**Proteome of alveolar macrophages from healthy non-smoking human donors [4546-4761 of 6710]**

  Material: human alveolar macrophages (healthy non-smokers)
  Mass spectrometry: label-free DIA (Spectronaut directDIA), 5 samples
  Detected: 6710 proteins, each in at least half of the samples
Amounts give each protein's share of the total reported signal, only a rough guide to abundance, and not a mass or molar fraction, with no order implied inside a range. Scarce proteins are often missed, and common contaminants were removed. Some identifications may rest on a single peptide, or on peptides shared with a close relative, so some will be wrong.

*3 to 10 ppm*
Broad substrate specificity ATP-binding cassette transporter ABCG2 (ABCG2) [Q9UNQ0]; Arf-GAP with dual PH domain-containing protein 1 (ADAP1) [O75689]; ATPase family gene 2 protein homolog B (AFG2B) [Q9BVQ7]; Androgen-induced gene 1 protein (AIG1) [Q9NVV5]; Gamma-secretase subunit APH-1A (APH1A) [Q96BI3]; Apolipoprotein L1 (APOL1) [O14791]; Arginase-1 (ARG1) [P05089]; Arylsulfatase D (ARSD) [P51689]; Azurocidin (AZU1) [P20160]; Bactericidal permeability-increasing protein (BPI) [P17213]; BPI fold-containing family A member 1 (BPIFA1) [Q9NP55].
Bone marrow stromal antigen 2 (BST2) [Q10589]; Transmembrane protein C1orf162 (C1orf162) [Q8NEQ5]; Uncharacterized protein C6orf118 (C6orf118) [Q5T5N4]; Guanine nucleotide exchange factor C9orf72 (C9orf72) [Q96LT7]; Coiled-coil domain-containing protein 170 (CCDC170) [Q8IYT3]; Coiled-coil domain-containing protein 9 (CCDC9) [Q9Y3X0]; SLAM family member 5 (CD84) [Q9UIB8]; Centrosomal protein of 290 kDa (CEP290) [O15078]; Coiled-coil-helix-coiled-coil-helix domain-containing protein 10, mitochondrial (CHCHD10) [Q8WYQ3]; Rab proteins geranylgeranyltransferase component A 1 (CHM) [P24386]; Creatine kinase U-type, mitochondrial (CKMT1A) [P12532].
Protein cornichon homolog 1 (CNIH1) [O95406]; CCR4-NOT transcription complex subunit 2 (CNOT2) [Q9NZN8]; COMM domain-containing protein 6 (COMMD6) [Q7Z4G1]; Casein kinase I isoform gamma-1 (CSNK1G1) [Q9HCP0]; C-X-C motif chemokine 16 (CXCL16) [Q9H2A7]; NADH-cytochrome b5 reductase 2 (CYB5R2) [Q6BCY4]; Cytohesin-4 (CYTH4) [Q9UIA0]; DET1- and DDB1-associated protein 1 (DDA1) [Q9BW61]; Phospholipase DDHD1 (DDHD1) [Q8NEL9]; DENN domain-containing protein 1C (DENND1C) [Q8IV53]; GATOR1 complex protein DEPDC5 (DEPDC5) [O75140].
Dimethyladenosine transferase (DIMT1) [Q9UNQ2]; Dolichol-phosphate mannosyltransferase subunit 3 (DPM3) [Q9P2X0]; D-aminoacyl-tRNA deacylase 1 (DTD1) [Q8TEA8]; Zinc phosphodiesterase ELAC protein 2 (ELAC2) [Q9BQ52]; Ethanolamine kinase 1 (ETNK1) [Q9HBU6]; Coagulation factor V (F5) [P12259]; F-box only protein 6 (FBXO6) [Q9NRD1]; Ferredoxin-2, mitochondrial (FDX2) [Q6P4F2]; Filamin A-interacting protein 1-like (FILIP1L) [Q4L180]; Golgin subfamily A member 1 (GOLGA1) [Q92805]; Golgi membrane protein 1 (GOLM1) [Q8NBJ4].
G patch domain-containing protein 3 (GPATCH3) [Q96I76]; Glypican-4 (GPC4) [O75487]; Protein GPR108 (GPR108) [Q9NPR9]; Gamma-secretase-activating protein (GSAP) [A4D1B5]; General transcription factor 3C polypeptide 5 (GTF3C5) [Q9Y5Q8]; Putative GTP-binding protein 6 (GTPBP6) [O43824]; Hydroxyacyl-thioester dehydratase type 2, mitochondrial (HTD2) [P86397]; Interferon alpha-inducible protein 27-like protein 2 (IFI27L2) [Q9H2X8]; Integrator complex subunit 11 (INTS11) [Q5TA45]; Integrator complex subunit 14 (INTS14) [Q96SY0]; Integrator complex subunit 7 (INTS7) [Q9NVH2].
Jupiter microtubule associated homolog 2 (JPT2) [Q9H910]; Protein JTB (JTB) [O76095]; Leukocyte immunoglobulin-like receptor subfamily B member 3 (LILRB3) [O75022]; Leucine-rich repeat-containing protein 40 (LRRC40) [Q9H9A6]; LysM and putative peptidoglycan-binding domain-containing protein 2 (LYSMD2) [Q8IV50]; Membrane-bound glycerophospholipid O-acyltransferase 2 (MBOAT2) [Q6ZWT7]; N(6)-adenosine-methyltransferase catalytic subunit METTL3 (METTL3) [Q86U44]; Mitotic deacetylase-associated SANT domain protein (MIDEAS) [Q6PJG2]; Mitochondrial dynamics protein MIEF1 (MIEF1) [Q9NQG6]; Multiple inositol polyphosphate phosphatase 1 (MINPP1) [Q9UNW1]; Large ribosomal subunit protein bL35m (MRPL35) [Q9NZE8].
Large ribosomal subunit protein mL52 (MRPL52) [Q86TS9]; Methylsterol monooxygenase 1 (MSMO1) [Q15800]; Methionyl-tRNA formyltransferase, mitochondrial (MTFMT) [Q96DP5]; N-alpha-acetyltransferase 11 (NAA11) [Q9BSU3]; N-acetylglucosamine-1-phosphodiester alpha-N-acetylglucosaminidase (NAGPA) [Q9UK23]; Neutrophil cytosol factor 1 (NCF1) [P14598]; NCK-interacting protein with SH3 domain (NCKIPSD) [Q9NZQ3]; Nucleoside diphosphate kinase A (NME1) [P15531]; Nucleolar protein 11 (NOL11) [Q9H8H0]; Outer dynein arm-docking complex subunit 2 (ODAD2) [Q5T2S8]; Outer dense fiber protein 2 (ODF2) [Q5BJF6].
Alpha-1-acid glycoprotein 1 (ORM1) [P02763]; Dual specificity calcium/calmodulin-dependent 3',5'-cyclic nucleotide phosphodiesterase 1B (PDE1B) [Q01064]; Retinal rod rhodopsin-sensitive cGMP 3',5'-cyclic phosphodiesterase subunit delta (PDE6D) [O43924]; p53 and DNA damage-regulated protein 1 (PDRG1) [Q9NUG6]; Peroxisomal membrane protein PEX13 (PEX13) [Q92968]; DNA polymerase theta (POLQ) [O75417]; DNA-directed RNA polymerases I, II, and III subunit RPABC5 (POLR2L) [P62875]; DNA-directed RNA polymerase, mitochondrial (POLRMT) [O00411]; Serine/threonine-protein phosphatase 2B catalytic subunit beta isoform (PPP3CB) [P16298]; Major prion protein (PRNP) [P04156]; Pre-mRNA-splicing factor 38B (PRPF38B) [Q5VTL8].
Presenilin-2 (PSEN2) [P49810]; Phosphoserine phosphatase (PSPH) [P78330]; Receptor-type tyrosine-protein phosphatase O (PTPRO) [Q16827]; Periodic tryptophan protein 1 homolog (PWP1) [Q13610]; Rabenosyn-5 (RBSN) [Q9H1K0]; Inactive rhomboid protein 2 (RHBDF2) [Q6PJF5]; RIB43A-like with coiled-coils protein 2 (RIBC2) [Q9H4K1]; E3 ubiquitin-protein ligase RNF126 (RNF126) [Q9BV68]; E3 ubiquitin-protein ligase RNF31 (RNF31) [Q96EP0]; RNA polymerase II-associated protein 3 (RPAP3) [Q9H6T3]; RWD domain-containing protein 1 (RWDD1) [Q9H446].
Store-operated calcium entry-associated regulatory factor (SARAF) [Q96BY9]; Sarcosine dehydrogenase, mitochondrial (SARDH) [Q9UL12]; Selenoprotein N (SELENON) [Q9NZV5]; Probable helicase senataxin (SETX) [Q7Z333]; SH3KBP1-binding protein 1 (SHKBP1) [Q8TBC3]; Adenosine 3'-phospho 5'-phosphosulfate transporter 2 (SLC35B3) [Q9H1N7]; Choline transporter-like protein 1 (SLC44A1) [Q8WWI5]; Lysosomal proton-coupled steroid conjugate and bile acid symporter SLC46A3 (SLC46A3) [Q7Z3Q1]; SMC5-SMC6 complex localization factor protein 1 (SLF1) [Q9BQI6]; Sphingomyelin phosphodiesterase (SMPD1) [P17405]; Transcription factor Sp3 (SP3) [Q02447].
Splicing regulatory glutamine/lysine-rich protein 1 (SREK1) [Q8WXA9]; Spermidine synthase (SRM) [P19623]; RNA polymerase II subunit A C-terminal domain phosphatase SSU72 (SSU72) [Q9NP77]; Starch-binding domain-containing protein 1 (STBD1) [O95210]; Tax1-binding protein 1 (TAX1BP1) [Q86VP1]; Dimethyladenosine transferase 1, mitochondrial (TFB1M) [Q8WVM0]; Protein TMED8 (TMED8) [Q6PL24]; Transmembrane protein 184C (TMEM184C) [Q9NVA4]; Transmembrane protein 41A (TMEM41A) [Q96HV5]; Transmembrane protein 41B (TMEM41B) [Q5BJD5]; Transmembrane protein 87A (TMEM87A) [Q8NBN3].
Transmembrane and ubiquitin-like domain-containing protein 2 (TMUB2) [Q71RG4]; TOM1-like protein 2 (TOM1L2) [Q6ZVM7]; E3 ubiquitin-protein ligase TRIM33 (TRIM33) [Q9UPN9]; tRNA (uracil-5-)-methyltransferase homolog B (TRMT2B) [Q96GJ1]; U5 small nuclear ribonucleoprotein TSSC4 (TSSC4) [Q9Y5U2]; Golgi apparatus membrane protein TVP23 homolog C (TVP23C/TVP23B) [Q96ET8]; Thioredoxin-like protein 4A (TXNL4A) [P83876]; Ubiquitin-like protein 4A (UBL4A) [P11441]; Ubiquitin-like protein 5 (UBL5) [Q9BZL1]; E3 ubiquitin-protein ligase UBR1 (UBR1) [Q8IWV7]; UBX domain-containing protein 7 (UBXN7) [O94888].
Protein virilizer homolog (VIRMA) [Q69YN4]; GATOR2 complex protein WDR24 (WDR24) [Q96S15]; NEDD4-like E3 ubiquitin-protein ligase WWP2 (WWP2) [O00308]; Zinc finger protein 384 (ZNF384) [Q8TF68].

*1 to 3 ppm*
Adhesion G protein-coupled receptor E3 (ADGRE3) [Q9BY15]; AFG1-like ATPase (AFG1L) [Q8WV93]; Ferroptosis suppressor protein 1 (AIFM2) [Q9BRQ8]; A-kinase anchor protein 8-like (AKAP8L) [Q9ULX6]; Aldo-keto reductase family 1 member C2 (AKR1C2) [P52895]; BAR/IMD domain-containing adapter protein 2 (BAIAP2) [Q9UQB8]; BRCA2 and CDKN1A-interacting protein (BCCIP) [Q9P287]; UPF0696 protein C11orf68 (C11orf68) [Q9H3H3]; Cell cycle progression protein 1 (CCPG1) [Q9ULG6]; CD99 antigen (CD99) [P14209]; Centrosomal protein of 135 kDa (CEP135) [Q66GS9]; Ceramide synthase 5 (CERS5) [Q8N5B7]; Complement factor I (CFI) [P05156]; Ubiquinone biosynthesis O-methyltransferase, mitochondrial (COQ3) [Q9NZJ6]; Chondroitin sulfate N-acetylgalactosaminyltransferase 2 (CSGALNACT2) [Q8N6G5]; Src substrate cortactin (CTTN) [Q14247]; Spliceosome-associated protein CWC15 homolog (CWC15) [Q9P013]; Cytochrome P450 1B1 (CYP1B1) [Q16678]; DDB1- and CUL4-associated factor 8 (DCAF8) [Q5TAQ9]; Dynein light chain 2, cytoplasmic (DYNLL2) [Q96FJ2]; E3 SUMO-protein ligase EGR2 (EGR2) [P11161]; Ferry endosomal RAB5 effector complex subunit 3 (FERRY3) [Q9NQ89]; Dimethylaniline monooxygenase [N-oxide-forming] 4 (FMO4) [P31512]; Glutamyl-tRNA(Gln) amidotransferase subunit B, mitochondrial (GATB) [O75879]; Guanine nucleotide-binding protein subunit alpha-15 (GNA15) [P30679].
Golgin subfamily A member 7 (GOLGA7) [Q7Z5G4]; Eukaryotic peptide chain release factor GTP-binding subunit ERF3B (GSPT2) [Q8IYD1]; Transcription initiation factor IIE subunit beta (GTF2E2) [P29084]; General transcription factor IIH subunit 2 (GTF2H2/GTF2H2C) [Q13888]; General transcription factor 3C polypeptide 3 (GTF3C3) [Q9Y5Q9]; HEAT repeat-containing protein 3 (HEATR3) [Q7Z4Q2]; 17-beta-hydroxysteroid dehydrogenase 13 (HSD17B13) [Q7Z5P4]; Intraflagellar transport protein 25 homolog (IFT25) [Q9Y547]; Immunoglobulin heavy variable 3-7 (IGHV3-7) [P01780]; Phosphatidylcholine-sterol acyltransferase (LCAT) [P04180]; Tyrosine-protein kinase Lck (LCK) [P06239]; Leucine-rich melanocyte differentiation-associated protein (LRMDA) [Q9H2I8]; Pyrin (MEFV) [O15553]; MIF4G domain-containing protein (MIF4GD) [A9UHW6]; Myeloid leukemia factor 2 (MLF2) [Q15773]; Matrix metalloproteinase-9 (MMP9) [P14780]; U3 small nucleolar ribonucleoprotein protein MPP10 (MPHOSPH10) [O00566]; M-phase phosphoprotein 8 (MPHOSPH8) [Q99549]; Large ribosomal subunit protein bL33m (MRPL33) [O75394]; Nuclear receptor corepressor 1 (NCOR1) [O75376]; Nucleolar protein 14 (NOP14) [P78316]; GATOR1 complex protein NPRL3 (NPRL3) [Q12980]; Alpha-1-acid glycoprotein 2 (ORM2) [P19652]; Ubiquitin thioesterase otulin (OTULIN) [Q96BN8]; Parkin coregulated gene protein (PACRG) [Q96M98].
mRNA (2'-O-methyladenosine-N(6)-)-methyltransferase (PCIF1) [Q9H4Z3]; Pyroglutamyl-peptidase 1 (PGPEP1) [Q9NXJ5]; Phosphatidylinositol 4,5-bisphosphate 3-kinase catalytic subunit delta isoform (PIK3CD) [O00329]; 1-phosphatidylinositol 4,5-bisphosphate phosphodiesterase delta-1 (PLCD1) [P51178]; Phospholipid transfer protein (PLTP) [P55058]; DNA polymerase delta subunit 2 (POLD2) [P49005]; N-acetyltaurine hydrolase (PTER) [Q96BW5]; Glutamyl-tRNA(Gln) amidotransferase subunit A, mitochondrial (QRSL1) [Q9H0R6]; CAAX prenyl protease 2 (RCE1) [Q9Y256]; RNA 3'-terminal phosphate cyclase-like protein (RCL1) [Q9Y2P8]; E3 ubiquitin-protein ligase RING1 (RING1) [Q06587]; Ribulose-phosphate 3-epimerase (RPE) [Q96AT9]; Septin-8 (SEPTIN8) [Q92599]; Pulmonary surfactant-associated protein D (SFTPD) [P35247]; Solute carrier family 49 member 4 (SLC49A4) [Q96SL1]; SWI/SNF-related matrix-associated actin-dependent regulator of chromatin subfamily A member 4 (SMARCA4) [P51532]; Structural maintenance of chromosomes protein 6 (SMC6) [Q96SB8]; Sorting nexin-33 (SNX33) [Q8WV41]; Sperm-associated antigen 7 (SPAG7) [O75391]; Cytospin-B (SPECC1) [Q5M775]; Sulfiredoxin-1 (SRXN1) [Q9BYN0]; Suppressor of tumorigenicity 7 protein (ST7) [Q9NRC1]; Signal transducer and activator of transcription 5B (STAT5B) [P51692]; Transmembrane protein 127 (TMEM127) [O75204]; Transmembrane protein 65 (TMEM65) [Q6PI78].
Transmembrane and ubiquitin-like domain-containing protein 1 (TMUB1) [Q9BVT8]; Troponin C, skeletal muscle (TNNC2) [P02585]; Tensin-1 (TNS1) [Q9HBL0]; Ubiquitin-associated protein 1 (UBAP1) [Q9NZ09]; U3 small nucleolar RNA-associated protein 18 homolog (UTP18) [Q9Y5J1].